# Oryza sativa Os08g0120500 Os08g0120500 protein [A0A0P0XB48]

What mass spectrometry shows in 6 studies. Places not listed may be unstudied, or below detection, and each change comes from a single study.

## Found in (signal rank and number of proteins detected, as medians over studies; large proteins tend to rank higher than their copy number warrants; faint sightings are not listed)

seed [#460 of 6000 (1 study)]
shoot (Oryza sativa with Rhizoctonia solani) [#550 of 4300 (1 study)]
shoot [#610 of 4300 (1 study)]
leaf [#890 of 7700 (4 studies, 580 to 2000)]
seedling [#740 of 4200 (1 study)]

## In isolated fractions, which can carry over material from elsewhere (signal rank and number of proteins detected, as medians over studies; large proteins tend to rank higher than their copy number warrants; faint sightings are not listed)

shoot, extracellular vesicles [#590 of 3900 (1 study)]
shoot, extracellular vesicles (Oryza sativa with Rhizoctonia solani) [#570 of 3300 (1 study)]

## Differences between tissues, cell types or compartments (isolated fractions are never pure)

Oryza sativa; seed vs leaf: 1.6× higher (n=3)